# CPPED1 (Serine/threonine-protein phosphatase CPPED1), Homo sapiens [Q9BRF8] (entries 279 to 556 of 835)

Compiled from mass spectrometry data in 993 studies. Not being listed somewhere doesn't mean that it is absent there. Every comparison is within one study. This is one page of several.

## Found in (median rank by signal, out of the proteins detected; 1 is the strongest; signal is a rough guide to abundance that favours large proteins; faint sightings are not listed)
* skeletal muscle — rank 1200 of 2600 (12 studies, middle half 1200 to 1400)
* lung — rank 1800 of 5300 (6 studies, 620 to 2300)
* skin organoid epidermis — rank 2100 of 7100 (1 study)
* HFFF-TERT fibroblasts (Homo sapiens with Human betaherpesvirus 5) — rank 2200 of 7800 (1 study)
* peripheral blood AML blasts — rank 1800 of 5500 (1 study)
* SK-BR-3 cells — rank 1800 of 5600 (3 studies, 850 to 2000)
* THP-1 macrophages (Homo sapiens with Vaccinia virus) — rank 2100 of 7200 (1 study)
* patient-derived tumoroids — rank 2000 of 6600 (1 study)
* SK-MEL-2 cells — rank 2000 of 6600 (1 study)
* lung tumor — rank 1900 of 5700 (4 studies, 1700 to 2500)
* skin tumor — rank 2000 of 6500 (1 study)
* NCI-H1975 cells — rank 1800 of 5500 (2 studies, 1000 to 2700)
* hepatic progenitor cells — rank 1500 of 3400 (1 study)
* Jurkat cells — rank 2100 of 6700 (12 studies, middle half 1600 to 2700)
* brain microvascular endothelial cells — rank 1800 of 4900 (5 studies, 890 to 2200)
* high-grade glioma — rank 1700 of 4600 (1 study)
* colon mucosa — rank 1600 of 3700 (4 studies, 960 to 2100)
* iPSC-derived cardiomyocytes — rank 2000 of 6300 (4 studies, 1400 to 6400)
* visceral adipose tissue — rank 1100 of 2000 (2 studies, 770 to 1500)
* small airway — rank 1300 of 2600 (1 study)
* Caco-2 cells — rank 1800 of 4900 (6 studies, 770 to 3100)
* bone marrow mesenchymal stromal cells — rank 1800 of 4800 (2 studies, 980 to 2600)
* MEG-01 cells — rank 2200 of 7300 (2 studies, 1200 to 3200)
* placenta — rank 1000 of 1600 (3 studies, 750 to 1500)
* pancreatic tumor — rank 2200 of 7600 (3 studies, 1300 to 2200)
* liver spheroids — rank 2000 of 5900 (1 study)
* A549-hACE2 cells (Homo sapiens with Severe acute respiratory syndrome coronavirus 2) — rank 2100 of 6700 (1 study)
* kidney tubulointerstitium — rank 2100 of 6800 (1 study)
* OVCAR-8 cells — rank 2000 of 6000 (3 studies, 1200 to 2300)
* RPTEC/TERT1 cells — rank 1500 of 3300 (2 studies, 1300 to 1700)
* Flp-In 293 cells — rank 2300 of 7700 (1 study)
* honeycomb cyst airway — rank 1500 of 3500 (1 study)
* Mono-Mac-6 cells — rank 2000 of 6000 (1 study)
* MM6 cells — rank 2000 of 5900 (1 study)
* right atrium — rank 1900 of 5200 (2 studies, 1800 to 1900)
* 1BR3-hTERT cells — rank 2200 of 7400 (1 study)
* bone marrow — rank 1600 of 3800 (2 studies, 870 to 2400)
* A-498 cells — rank 1900 of 5300 (2 studies, 1700 to 2100)
* keratinocytes — rank 1700 of 4400 (2 studies, 1100 to 2300)
* T cells — rank 1700 of 4400 (5 studies, 1400 to 2500)
* surgical drain fluid — rank 1100 of 1700 (1 study)
* meningioma — rank 1200 of 2100 (1 study)
* cerebral organoids — rank 2200 of 7200 (4 studies, 1300 to 4100)
* meibomian gland carcinoma cells — rank 1600 of 3800 (1 study)
* AGS cells — rank 1900 of 5300 (3 studies, 1400 to 3300)
* CA1 region of hippocampus — rank 1900 of 5300 (1 study)
* coronary artery smooth muscle cells — rank 1600 of 3600 (2 studies, 1400 to 1700)
* hematopoietic stem cells — rank 1600 of 3500 (1 study)
* epidermis — rank 1300 of 2400 (2 studies, 940 to 1700)
* HFFF-TERT fibroblasts (Homo sapiens with Vaccinia virus) — rank 2200 of 6900 (2 studies, 2100 to 2300)
* CD8+ T cell clones — rank 1400 of 2800 (1 study)
* melanoma — rank 2300 of 7300 (3 studies, 780 to 2500)
* trophoblast stem cells — rank 1900 of 5200 (2 studies, 1400 to 2400)
* premotor cortex — rank 1600 of 3700 (1 study)
* THP-1 cells (Homo sapiens with Mycobacterium marinum) — rank 1500 of 3100 (1 study)
* HEK293 Flp-In cells — rank 2400 of 8400 (1 study)
* H1975 cells — rank 1500 of 3000 (1 study)
* EOL-1 cells — rank 2000 of 5900 (1 study)
* glioblastoma cells — rank 2200 of 6800 (4 studies, 1200 to 3800)
* SUP-T1 cells — rank 1400 of 2700 (2 studies, 1000 to 1700)
* ARPE-19 cells — rank 2200 of 6600 (2 studies, 1100 to 3300)
* pancreatic neuroendocrine neoplasm — rank 2200 of 7000 (1 study)
* HFFF-TERT fibroblasts — rank 2200 of 6900 (2 studies, 2200 to 2300)
* terminal ileum — rank 1100 of 1500 (1 study)
* Huh7 cells (Homo sapiens with Severe acute respiratory syndrome coronavirus 2) — rank 2100 of 5900 (2 studies, 1200 to 2900)
* OVSAHO cells — rank 1900 of 5000 (1 study)
* interventricular septum — rank 2000 of 5400 (1 study)
* fibroblasts — rank 2200 of 6800 (5 studies, 1800 to 4600)
* A549 cells (Homo sapiens with Severe acute respiratory syndrome coronavirus 2) — rank 1700 of 4100 (4 studies, 1100 to 1800)
* WM239A cells — rank 2300 of 7200 (1 study)
* MD55A3 cells — rank 2400 of 7700 (1 study)
* Huh-7 Lunet cells — rank 1400 of 2700 (1 study)
* SET-2 cells — rank 2100 of 5900 (1 study)
* ileum — rank 1600 of 3500 (1 study)
* skull — rank 2000 of 5100 (1 study)
* mesenchymal stem cells — rank 2200 of 6300 (3 studies, 970 to 2300)
* SKM-1 cells — rank 2100 of 6000 (1 study)
* HFFF2 cells — rank 2300 of 6700 (1 study)
* ascending colon — rank 1300 of 2300 (1 study)
* SUM159PT cells — rank 2100 of 5500 (3 studies, 2100 to 3900)
* T47D cells — rank 2200 of 6200 (2 studies, 1600 to 2800)
* differentiated neurons — rank 1600 of 3200 (1 study)
* SW1990 cells — rank 2300 of 7000 (1 study)
* SK-N-BE(2) cells (Homo sapiens with Human alphaherpesvirus 3) — rank 2100 of 5600 (1 study)
* PL-21 cells — rank 2100 of 5700 (1 study)
* semen — rank 1200 of 1800 (1 study)
* meninges — rank 1400 of 2400 (1 study)
* CaOV3 cells — rank 2000 of 5000 (1 study)
* perirhinal cortex — rank 2000 of 4900 (1 study)
* prefrontal cortex — rank 2000 of 5100 (2 studies, 1100 to 2900)
* anus — rank 1400 of 2600 (1 study)
* head and neck squamous cell carcinoma tumor — rank 2800 of 9200 (1 study)
* Caki-2 cells — rank 1600 of 3300 (1 study)
* brain — rank 1900 of 4300 (4 studies, 1200 to 2300)
* ME-1 cells — rank 2200 of 5800 (1 study)
* MFM223 and MDA-MB-231 cells — rank 2400 of 6900 (1 study)
* HMC3 cells — rank 2600 of 8100 (2 studies, 1600 to 3600)
* CD4+CCR6+ T cells — rank 2000 of 5000 (1 study)
* DLD-1 cells — rank 2600 of 7800 (4 studies, 1600 to 4000)
* BT-20 cells — rank 2300 of 6000 (2 studies, 1400 to 3200)
* SW1710 cells — rank 1500 of 2500 (1 study)
* ECRF24 cells — rank 1700 of 3300 (1 study)
* ML-2 cells — rank 2200 of 5800 (1 study)
* cardiac fibroblasts — rank 1900 of 3900 (1 study)
* Flp-In T-REx 293 cells — rank 2700 of 8300 (1 study)
* adipose-derived stem cells — rank 1600 of 3100 (1 study)
* SW480 cells — rank 2600 of 7900 (5 studies, 2000 to 2800)
* Merkel cell carcinoma xenograft tumor (Homo sapiens with Mus musculus) — rank 3100 of 11000 (1 study)
* pancreas — rank 2400 of 6300 (2 studies, 1700 to 3000)
* TT cells — rank 2700 of 8100 (1 study)
* OE33 cells — rank 2000 of 4600 (2 studies, 1700 to 2300)
* blood platelets — rank 1600 of 3000 (2 studies, 1200 to 2000)
* U1 cells (Homo sapiens with Human immunodeficiency virus 1) — rank 2400 of 6400 (1 study)
* prostate tumor orthograft (Homo sapiens with Mus musculus) — rank 1600 of 3000 (1 study)
* MOLT-16 cells — rank 1700 of 3400 (1 study)
* ovarian carcinoma — rank 2000 of 4400 (1 study)
* memory T cells — rank 2200 of 5500 (1 study)
* enteroids — rank 2400 of 6300 (1 study)
* dermal microvascular endothelial cells — rank 2500 of 6700 (2 studies, 910 to 4000)
* T-ALL cells — rank 2600 of 7500 (1 study)
* medulla oblongata — rank 1600 of 2900 (1 study)
* valve interstitial cells — rank 2600 of 7600 (1 study)
* endothelial cells — rank 2000 of 4300 (1 study)
* iPSC-derived midbrain progenitor cells — rank 2500 of 6700 (1 study)
* NCH82 cells — rank 1500 of 2600 (1 study)
* Caco-2 cells (Homo sapiens with Severe acute respiratory syndrome coronavirus 2) — rank 2100 of 5100 (4 studies, 920 to 3200)
* A1847 cells — rank 2000 of 4400 (1 study)
* adipocytes — rank 1800 of 3700 (2 studies, 1200 to 2500)
* skeletal muscle myotubes — rank 1800 of 3400 (2 studies, 1400 to 2100)
* stratum corneum — rank 1800 of 3500 (1 study)
* Huh7 cells — rank 2700 of 7900 (6 studies, 1300 to 3900)
* MDA-MB-231 cells — rank 2300 of 5600 (22 studies, middle half 1700 to 2600)
* hepatic stellate cells — rank 2400 of 6400 (1 study)
* Caki-1 cells — rank 1800 of 3400 (1 study)
* HFFF2 cells (Homo sapiens with Human betaherpesvirus 5) — rank 2500 of 6800 (1 study)
* SH-SY5Y cells — rank 2700 of 7500 (11 studies, middle half 2000 to 4200)
* colorectal adenoma — rank 2200 of 5200 (2 studies, 1500 to 3000)
* BeWo b30 cells — rank 1800 of 3300 (1 study)
* PLB-985 cells — rank 2400 of 5900 (1 study)
* neuroepithelial stem cells — rank 1800 of 3200 (1 study)
* NALM-6 cells — rank 2800 of 8100 (1 study)
* acute myeloid leukemia cells — rank 2000 of 4300 (1 study)
* DKFZ-BT40 cells — rank 2300 of 5600 (1 study)
* CD34+ hematopoietic stem/progenitor cells — rank 2600 of 7000 (1 study)
* cancer cell lines — rank 2600 of 6900 (2 studies, 2300 to 2900)
* BT-474 cells — rank 2800 of 8000 (2 studies, 2300 to 3200)
* BJ-5ta cells — rank 2500 of 6400 (1 study)
* induced neurons — rank 2600 of 6900 (4 studies, 1800 to 3600)
* U2OS cells — rank 2600 of 6600 (13 studies, middle half 2100 to 3400)
* bone marrow mesenchymal stem cells — rank 2000 of 4000 (3 studies, 700 to 2200)
* RKO cells — rank 2500 of 6500 (6 studies, 810 to 3400)
* liver sinusoidal endothelial cells — rank 2600 of 6800 (1 study)
* PSN1 cells — rank 3000 of 8900 (1 study)
* sperm — rank 2300 of 5000 (3 studies, 1800 to 3700)
* ALL-SIL cells — rank 1800 of 3300 (1 study)
* glioma stem cells — rank 3000 of 8500 (2 studies, 1900 to 4000)
* pelvis — rank 2400 of 5400 (1 study)
* embryonic stem cells — rank 3100 of 9000 (3 studies, 2800 to 4400)
* KCNR cells — rank 3000 of 8700 (1 study)
* hippocampus — rank 2100 of 4200 (3 studies, 1700 to 2200)
* chronic lymphocytic leukemia cells — rank 2000 of 3600 (2 studies, 1900 to 2100)
* colon organoids — rank 1900 of 3300 (3 studies, 1300 to 3100)
* urine — rank 1600 of 2500 (2 studies, 1500 to 1800)
* EBC-1 cells — rank 2700 of 7100 (1 study)
* C1R cells — rank 1500 of 2200 (1 study)
* Ramos cells — rank 2700 of 6600 (1 study)
* limbal epithelial stem cells — rank 2100 of 4100 (1 study)
* PNT1A cells — rank 2400 of 5300 (1 study)
* NCI-H929 cells — rank 3000 of 8500 (1 study)
* LM2 cells — rank 2800 of 7400 (1 study)
* LS180 cells — rank 3500 of 11000 (1 study)
* frontal cortex — rank 2000 of 3700 (3 studies, 1800 to 2200)
* breast tumor — rank 2500 of 5800 (2 studies, 2000 to 3000)
* AC16 cells — rank 2700 of 6500 (2 studies, 2000 to 3300)
* cultured adipocytes — rank 2600 of 6000 (1 study)
* choroid plexus organoids — rank 2700 of 6300 (1 study)
* imBMEP-A cells — rank 2000 of 3500 (1 study)
* MEL202 R625G-DEG cells — rank 3000 of 7900 (1 study)
* MAST109 cells — rank 3200 of 8700 (1 study)
* pancreatic ductal adenocarcinoma xenograft (Homo sapiens with Mus musculus) — rank 1800 of 2800 (1 study)
* iPSC-derived neuronal cells — rank 3000 of 7600 (1 study)
* cultured breast cell line — rank 2800 of 6900 (1 study)
* RPMI-8226 cells — rank 2700 of 6200 (2 studies, 2600 to 2700)
* bronchial epithelial cells — rank 2500 of 5500 (1 study)
* regulatory T cells — rank 1900 of 3100 (1 study)
* U937 cells — rank 2500 of 5400 (6 studies, 1100 to 3500)
* SK-N-BE(2)-C cells — rank 2300 of 4700 (1 study)
* OE19 cells — rank 2000 of 3200 (1 study)
* giant cell tumor of bone cells — rank 2900 of 7000 (1 study)
* T-REx-293 cells — rank 3200 of 8900 (1 study)
* KMS-34 cells — rank 2400 of 4700 (1 study)
* Mast97 cells — rank 3200 of 8700 (1 study)
* NIH:OVCAR-3 cells — rank 2400 of 4900 (1 study)
* A2780 cells — rank 2700 of 6100 (2 studies, 2500 to 3000)
* iPSC-derived neurons — rank 3200 of 8200 (2 studies, 1800 to 4500)
* occipital cortex — rank 2200 of 3800 (1 study)
* bronchial epithelial cells (Homo sapiens with Severe acute respiratory syndrome-related coronavirus) — rank 2600 of 5400 (1 study)
* esophagus — rank 2000 of 3400 (5 studies, 480 to 3900)
* HSB-2 cells — rank 2000 of 3300 (1 study)
* MM.1S cells — rank 2900 of 6900 (4 studies, 1800 to 4300)
* epithelial cells — rank 1900 of 2900 (1 study)
* iPSC-derived retinal pigment epithelium — rank 3000 of 7600 (1 study)
* HK-2 cells (Homo sapiens with Severe acute respiratory syndrome coronavirus 2) — rank 2300 of 4300 (1 study)
* ChiPS4 cells — rank 2200 of 3900 (1 study)
* dorsolateral prefrontal cortex — rank 1900 of 2800 (1 study)
* NLF cells — rank 2100 of 3600 (1 study)
* ABC-1 cells — rank 2100 of 3300 (1 study)
* pancreatic cancer cell lines — rank 2100 of 3500 (1 study)
* thymus — rank 2000 of 3100 (1 study)
* KG-1a cells — rank 2800 of 6000 (1 study)
* SD-1 cells — rank 2700 of 5700 (1 study)
* H1944 cells — rank 1900 of 2700 (1 study)
* embryoid bodies — rank 3000 of 7200 (1 study)
* Huh7 cells (Homo sapiens with SARS coronavirus) — rank 2900 of 6500 (1 study)
* LPS141 cells — rank 2900 of 6600 (1 study)
* SW1463 cells — rank 3300 of 8600 (1 study)
* 293T cells (Homo sapiens with Severe acute respiratory syndrome coronavirus 2) — rank 3100 of 7600 (1 study)
* naive T cells — rank 2700 of 5400 (1 study)
* fibroblasts (Homo sapiens with Murine respirovirus) — rank 3100 of 7300 (1 study)
* RERF-LC-KJ cells — rank 2100 of 3300 (1 study)
* MCF10A cells — rank 3100 of 7200 (5 studies, 1100 to 3300)
* temporal lobe — rank 2200 of 3800 (1 study)
* DAOY cells — rank 2800 of 5900 (2 studies, 2300 to 3300)
* pericytes (Homo sapiens with Human immunodeficiency virus 1 with Severe acute respiratory syndrome coronavirus 2) — rank 2900 of 6500 (1 study)
* OECM-1 cells — rank 3000 of 6700 (1 study)
* 293T cells — rank 3200 of 7600 (1 study)
* induced pluripotent stem cells — rank 3300 of 7800 (11 studies, middle half 2300 to 4200)
* CD3+ T cells — rank 2000 of 3100 (1 study)
* LNCaP cells — rank 3000 of 6600 (3 studies, 2600 to 3200)
* pericytes — rank 3000 of 6500 (1 study)
* A549 cells (Homo sapiens with Human adenovirus C serotype 5) — rank 2800 of 5600 (1 study)
* bronchial epithelial cells (Homo sapiens with Severe acute respiratory syndrome coronavirus 2) — rank 2700 of 5400 (1 study)
* tumor — rank 2900 of 6200 (1 study)
* osteoblasts — rank 3100 of 7100 (1 study)
* GAMG cells — rank 3100 of 7000 (2 studies, 2800 to 3400)
* HEL cells — rank 2800 of 5500 (1 study)
* HBEC3-KT cells — rank 2600 of 4600 (1 study)
* MCF7 and T47D cells — rank 3200 of 7400 (1 study)
* tumor-associated macrophages — rank 2600 of 4700 (2 studies, 1300 to 3800)
* parietal cortex — rank 2300 of 3700 (1 study)
* MCF-7 cells — rank 3000 of 6400 (17 studies, middle half 2200 to 4000)
* pancreatic tumor epithelium — rank 2100 of 3200 (1 study)
* NT2-D1 cells — rank 2600 of 4800 (1 study)
* OCI-AML2 cells — rank 3000 of 6100 (1 study)
* bone marrow stromal stem cells — rank 2300 of 3700 (1 study)
* placental villi — rank 2200 of 3200 (1 study)
* skull bone marrow — rank 2500 of 4300 (1 study)
* SK-N-SH cells (Homo sapiens with West Nile virus) — rank 2200 of 3200 (1 study)
* PC-3 cells — rank 3200 of 6900 (5 studies, 1700 to 6100)
* LM3 cells — rank 2800 of 5300 (1 study)
* luminal progenitor cells — rank 3000 of 5800 (1 study)
* gastric cancer cell lines — rank 3400 of 7500 (1 study)
* iPSC-derived dopaminergic neurons — rank 3600 of 8800 (1 study)
* SK-N-SH cells (Homo sapiens with Japanese encephalitis virus) — rank 2200 of 3200 (1 study)
* NCI-H1568 cells — rank 3300 of 7200 (1 study)
* right atrial appendage — rank 2400 of 3900 (1 study)
* pericytes (Homo sapiens with Severe acute respiratory syndrome coronavirus 2) — rank 3200 of 6500 (1 study)
* HEL92.1.7 cells — rank 3000 of 5800 (1 study)
* SK-N-SH cells — rank 2300 of 3300 (1 study)
* HEK293 cells — rank 3300 of 7200 (25 studies, middle half 2200 to 4200)
* astrocytes — rank 2700 of 4800 (2 studies, 2300 to 3100)
* Burkitt lymphoma tumor — rank 2800 of 4900 (1 study)
* KG-1 cells — rank 3100 of 6000 (1 study)
* cultured cancer cells — rank 3600 of 8300 (1 study)
* bone marrow plasma cells — rank 2800 of 4900 (2 studies, 2400 to 3200)
* QH cells — rank 2400 of 3500 (1 study)
* 1321N1 cells — rank 4200 of 11000 (1 study)
* MDA-MB-415 cells — rank 2600 of 4000 (1 study)
* A375 cells — rank 3200 of 6100 (11 studies, middle half 2500 to 3500)
* medulloblastoma — rank 3600 of 7700 (2 studies, 3300 to 3800)
* pelvis bone marrow — rank 3000 of 5500 (1 study)
* Kasumi-1 cells — rank 2900 of 5000 (2 studies, 2000 to 3800)
* DKFZ-BT66 cells — rank 3100 of 5700 (1 study)
* Ishikawa cells — rank 2600 of 3900 (1 study)
* A375R cells — rank 3100 of 5600 (1 study)
* exocrine pancreas — rank 3100 of 5800 (2 studies, 3100 to 3200)
* pluripotent stem cells — rank 3100 of 5600 (1 study)
* OPM-2 cells — rank 3700 of 8100 (1 study)